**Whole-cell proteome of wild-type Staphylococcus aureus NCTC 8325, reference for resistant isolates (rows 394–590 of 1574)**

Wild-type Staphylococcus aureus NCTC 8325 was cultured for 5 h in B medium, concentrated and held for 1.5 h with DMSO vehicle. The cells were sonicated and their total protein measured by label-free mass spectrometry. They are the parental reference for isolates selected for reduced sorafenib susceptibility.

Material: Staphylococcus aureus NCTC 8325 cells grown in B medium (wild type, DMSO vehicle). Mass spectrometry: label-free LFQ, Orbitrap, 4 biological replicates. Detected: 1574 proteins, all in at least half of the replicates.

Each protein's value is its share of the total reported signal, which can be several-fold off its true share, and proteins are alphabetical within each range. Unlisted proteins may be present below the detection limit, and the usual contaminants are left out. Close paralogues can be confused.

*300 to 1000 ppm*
accD Acetyl-coenzyme A carboxylase carboxyl transferase subunit beta
arcC1 Carbamate kinase 1
argR Arginine repressor
asd Aspartate-semialdehyde dehydrogenase
azoR FMN-dependent NADH:quinone oxidoreductase
coaE Dephospho-CoA kinase
cshB DEAD-box ATP-dependent RNA helicase CshB
cvfB Conserved virulence factor B
der GTPase Der
dnaA Chromosomal replication initiator protein DnaA
dnaJ Chaperone protein DnaJ
fabZ 3-hydroxyacyl-[acyl-carrier-protein] dehydratase FabZ
femA Aminoacyltransferase FemA
ftsY Signal recognition particle receptor FtsY
gatC Aspartyl/glutamyl-tRNA(Asn/Gln) amidotransferase subunit C
glmU Bifunctional protein GlmU
groES Co-chaperonin GroES
hemC Porphobilinogen deaminase
hisS Histidine--tRNA ligase
hprK HPr kinase/phosphorylase
ligA DNA ligase
lipM Octanoyltransferase LipM
ltaS Lipoteichoic acid synthase
mtnN 5'-methylthioadenosine/S-adenosylhomocysteine nucleosidase
murC UDP-N-acetylmuramate--L-alanine ligase
murT Lipid II isoglutaminyl synthase (glutamine-hydrolyzing) subunit MurT
parC DNA topoisomerase 4 subunit A
parE DNA topoisomerase 4 subunit B
pcrA ATP-dependent DNA helicase PcrA
pepT Peptidase T
pgcA Phosphoglucomutase
purL Phosphoribosylformylglycinamidine synthase subunit PurL
pyrC Dihydroorotase
rex Redox-sensing transcriptional repressor Rex
rplX Large ribosomal subunit protein uL24
rsbV Anti-sigma-B factor antagonist
SAOUHSC_00158 PTS system MurNAc-GlcNAc-specific EIIBC component
SAOUHSC_00181 Xylose isomerase-like TIM barrel domain-containing protein
SAOUHSC_00542 Cof-type HAD-IIB family hydrolase
SAOUHSC_00603 NADP-dependent oxidoreductase domain-containing protein
SAOUHSC_00647 ABC transporter ATP-binding protein
SAOUHSC_00669 DUF47 domain-containing protein
SAOUHSC_00708 Fructose specific permease, putative
SAOUHSC_00808 DUF5067 domain-containing protein
SAOUHSC_00864 DUF86 domain-containing protein
SAOUHSC_00893 FMN oxidoreductase, putative
SAOUHSC_00903 Signal peptidase I
SAOUHSC_01138 Uncharacterized N-acetyltransferase SAOUHSC_01138
SAOUHSC_01184 Ribosomal RNA small subunit methyltransferase B
SAOUHSC_01189 Ribulose-phosphate 3-epimerase
SAOUHSC_01282 Glutathione peroxidase
SAOUHSC_01323 Cof-type HAD-IIB family hydrolase
SAOUHSC_01365 Uncharacterized protein
SAOUHSC_01383 Oligopeptidase F
SAOUHSC_01408 TelA-like protein SAOUHSC_01408
SAOUHSC_01415 VOC domain-containing protein
SAOUHSC_01499 Uncharacterized protein
SAOUHSC_01576 Exonuclease family
SAOUHSC_01601 Alpha-amylase
SAOUHSC_01612 Pyruvate dehydrogenase E1 component subunit beta
SAOUHSC_01623 Biotin carboxylase
SAOUHSC_01624 Biotin carboxyl carrier protein of acetyl-CoA carboxylase
SAOUHSC_01747 Preprotein translocase, YajC subunit
SAOUHSC_01782 Nudix hydrolase domain-containing protein
SAOUHSC_01857 FtsK domain-containing protein
SAOUHSC_01861 Glutamyl aminopeptidase
SAOUHSC_01869 YtxH domain-containing protein
SAOUHSC_01979 HTH cro/C1-type domain-containing protein
SAOUHSC_02152 ABC transporter, ATP-binding protein, putative
SAOUHSC_02383 EVE domain-containing protein
SAOUHSC_02447 Enoyl reductase (ER) domain-containing protein
SAOUHSC_02460 NADP-dependent oxidoreductase domain-containing protein
SAOUHSC_02568 YokE-like PH domain-containing protein
SAOUHSC_02574 6-phosphogluconate dehydrogenase, decarboxylating
SAOUHSC_02652 Enoyl reductase (ER) domain-containing protein
SAOUHSC_02684 Assimilatory nitrite reductase [NAD(P)H], large subunit, putative
SAOUHSC_02690 ZinT domain-containing protein
SAOUHSC_02791 8-oxo-dGTP diphosphatase
SAOUHSC_02912 PhnB-like domain-containing protein
SAOUHSC_02978 Phage infection protein, putative
sarX HTH-type transcriptional regulator SarX
secD Multifunctional fusion protein
spoVG Putative septation protein SpoVG
srrA Transcriptional regulatory protein SrrA
tarK Teichoic acid ribitol-phosphate polymerase TarK
trmFO Methylenetetrahydrofolate--tRNA-(uracil-5-)-methyltransferase TrmFO
uvrA UvrABC system protein A
walR Transcriptional regulatory protein WalR

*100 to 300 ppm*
accA Acetyl-coenzyme A carboxylase carboxyl transferase subunit alpha
addA ATP-dependent helicase/nuclease subunit A
azo1 FMN-dependent NADPH-azoreductase
coaBC Coenzyme A biosynthesis bifunctional protein CoaBC
dagK Diacylglycerol kinase
drp35 Lactonase drp35
era GTPase Era
esaA Type VII secretion system accessory factor EsaA
folE2 GTP cyclohydrolase FolE2
glcB PTS system glucoside-specific EIICBA component
gpmA 2,3-bisphosphoglycerate-dependent phosphoglycerate mutase
map Methionine aminopeptidase
mnmA tRNA-specific 2-thiouridylase MnmA
mtlD Mannitol-1-phosphate 5-dehydrogenase
murB UDP-N-acetylenolpyruvoylglucosamine reductase
murE UDP-N-acetylmuramoyl-L-alanyl-D-glutamate--L-lysine ligase
murF UDP-N-acetylmuramoyl-tripeptide--D-alanyl-D-alanine ligase
mutS DNA mismatch repair protein MutS
nusB Transcription antitermination protein NusB
prfC Peptide chain release factor 3
proC Pyrroline-5-carboxylate reductase
pyrR Bifunctional protein PyrR
rbfA Ribosome-binding factor A
rbsK Ribokinase
rny Ribonuclease Y
rpoY DNA-directed RNA polymerase subunit epsilon
rpsU Small ribosomal subunit protein bS21
SAOUHSC_00049 DNA2/NAM7 helicase-like C-terminal domain-containing protein
SAOUHSC_00162 Type I restriction enzyme endonuclease subunit
SAOUHSC_00195 Probable acetyl-CoA acyltransferase
SAOUHSC_00275 Cytosolic protein
SAOUHSC_00311 PTS EIIB type-2 domain-containing protein
SAOUHSC_00362 NDxxF motif lipoprotein
SAOUHSC_00406 Cytosolic protein
SAOUHSC_00444 Nucleoid-associated protein SAOUHSC_00444
SAOUHSC_00452 Protein from nitrogen regulatory protein P-II (GLNB) family
SAOUHSC_00485 Hypoxanthine phosphoribosyltransferase
SAOUHSC_00513 Putative TrmH family tRNA/rRNA methyltransferase
SAOUHSC_00538 Haloacid dehalogenase-like hydrolase, putative
SAOUHSC_00555 Hydrolase, haloacid dehalogenase-like
SAOUHSC_00613 Iron compound ABC transporter, substrate-binding protein, putative
SAOUHSC_00616 AB hydrolase-1 domain-containing protein
SAOUHSC_00617 Uncharacterized protein
SAOUHSC_00658 phosphoenolpyruvate--glycerone phosphotransferase
SAOUHSC_00710 N-acetylglucosamine-6-phosphate deacetylase
SAOUHSC_00712 NADP-dependent oxidoreductase domain-containing protein
SAOUHSC_00749 Fe/B12 periplasmic-binding domain-containing protein
SAOUHSC_00787 Nucleotide-binding protein SAOUHSC_00787
SAOUHSC_00819 Cold shock protein CspA
SAOUHSC_00844 Lipoprotein
SAOUHSC_00909 Cof-type HAD-IIB family hydrolase
SAOUHSC_00964 DUF2187 domain-containing protein
SAOUHSC_01026 Class I SAM-dependent rRNA methyltransferase
SAOUHSC_01055 Inositol monophosphatase family protein, putative
SAOUHSC_01071 Glycerophosphoryl diester phosphodiesterase, putative
SAOUHSC_01107 Non-canonical purine NTP pyrophosphatase
SAOUHSC_01120 Uncharacterized protein
SAOUHSC_01163 Pseudouridine synthase
SAOUHSC_01214 Ribosome biogenesis GTPase A
SAOUHSC_01324 Uncharacterized protein
SAOUHSC_01338 UPF0154 protein SAOUHSC_01338
SAOUHSC_01346 Glycine betaine transporter, putative
SAOUHSC_01349 Uncharacterized protein SAOUHSC_01349
SAOUHSC_01434 Dihydrofolate reductase
SAOUHSC_01455 Dynamin N-terminal domain-containing protein
SAOUHSC_01460 THUMP domain-containing protein
SAOUHSC_01487 Menaquinone biosynthesis methyltransferase, putative
SAOUHSC_01575 Helix-turn-helix domain protein
SAOUHSC_01604 VOC domain-containing protein
SAOUHSC_01606 Peptidase T, putative
SAOUHSC_01611 Dihydrolipoamide acetyltransferase component of pyruvate dehydrogenase complex
SAOUHSC_01613 2-oxoisovalerate dehydrogenase subunit alpha
SAOUHSC_01644 Metallo-beta-lactamase domain-containing protein
SAOUHSC_01652 Penicillin-binding protein 3
SAOUHSC_01664 Putative pyruvate, phosphate dikinase regulatory protein
SAOUHSC_01673 PhoH-like protein
SAOUHSC_01679 Threonylcarbamoyladenosine tRNA methylthiotransferase MtaB
SAOUHSC_01698 CRM domain-containing protein
SAOUHSC_01719 UPF0473 protein SAOUHSC_01719
SAOUHSC_01732 Iron-sulfur cluster regulator IscR
SAOUHSC_01742 GTP pyrophosphokinase
SAOUHSC_01759 Cell shape-determining protein MreC
SAOUHSC_01816 Uncharacterized peptidase SAOUHSC_01816
SAOUHSC_01882 Serine aminopeptidase S33 domain-containing protein
SAOUHSC_01895
SAOUHSC_01975 Calcineurin-like phosphoesterase domain-containing protein
SAOUHSC_02014 Cytosolic protein
SAOUHSC_02043 Phage head protein, putative
SAOUHSC_02084 Phage repressor protein, putative
SAOUHSC_02087 Conserved hypothetical phage protein
SAOUHSC_02092 Aminopeptidase PepS, putative
SAOUHSC_02121 CamS family sex pheromone protein
SAOUHSC_02143 Uncharacterized protein SAOUHSC_02143
SAOUHSC_02241 Uncharacterized leukocidin-like protein 1
SAOUHSC_02355 UPF0340 protein SAOUHSC_02355
SAOUHSC_02396 Cof-type HAD-IIB family hydrolase
SAOUHSC_02406 YbbR-like domain-containing protein
SAOUHSC_02465 Uncharacterized hydrolase SAOUHSC_02465
SAOUHSC_02544 Molybdenum cofactor biosynthesis protein B
SAOUHSC_02579 FAD-binding domain-containing protein
SAOUHSC_02583 Transcriptional regulator, putative
SAOUHSC_02619 ABC transporter domain-containing protein
SAOUHSC_02630 p-hydroxybenzoic acid efflux pump subunit AaeA-like beta-barrel domain-containing protein
SAOUHSC_02790 DUF3427 domain-containing protein
SAOUHSC_02900 Uncharacterized hydrolase SAOUHSC_02900
SAOUHSC_02909 Dihydroorotate dehydrogenase (quinone)
SAOUHSC_02935 HTH-type transcriptional regulator
sdrC Serine-aspartate repeat-containing protein C
thyA Thymidylate synthase